== Mouse hippocampus metabolites: decapitation with liquid nitrogen freezing versus focused microwave fixation ==

Two ways of preserving brain metabolites were compared. In one, mice were decapitated and the brain was dissected and frozen in liquid nitrogen, which leaves about 90 seconds in which enzymes stay active without blood supply. In the other, focused microwave irradiation inactivated enzymes in about 0.6 seconds before dissection. Polar metabolites from the hippocampus were measured by gas chromatography–mass spectrometry.

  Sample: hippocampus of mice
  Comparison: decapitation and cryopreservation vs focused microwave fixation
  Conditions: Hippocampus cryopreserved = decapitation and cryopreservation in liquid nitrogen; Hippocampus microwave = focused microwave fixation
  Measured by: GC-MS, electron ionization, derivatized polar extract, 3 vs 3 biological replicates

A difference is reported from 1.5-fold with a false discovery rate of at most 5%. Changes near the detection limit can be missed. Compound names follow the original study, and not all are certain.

Of 56 compounds compared, 5 were higher and 4 lower in “Hippocampus cryopreserved” than in “Hippocampus microwave”.

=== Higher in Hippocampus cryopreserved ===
  Fructose 6-phosphate	4.8x, 3/3 agree
  Succinic acid	2.7x, 3/3 agree
  Lactic acid	2.3x, 3/3 agree
  Sorbitol	1.6x, 3/3 agree
  Fumaric acid	1.6x, 3/3 agree

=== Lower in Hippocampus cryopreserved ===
  Glucose	30x, 3/3 agree
  Phosphoenolpyruvic acid	15x, 3/3 agree
  2-Oxoglutaric acid	12x, 3/3 agree
  Fructose	3.2x, 3/3 agree

With decapitation, glucose, phosphoenolpyruvate and 2-oxoglutarate fall sharply while lactate and succinate rise. This fits continued glycolysis and anaerobic metabolism in the ischemic brain before freezing.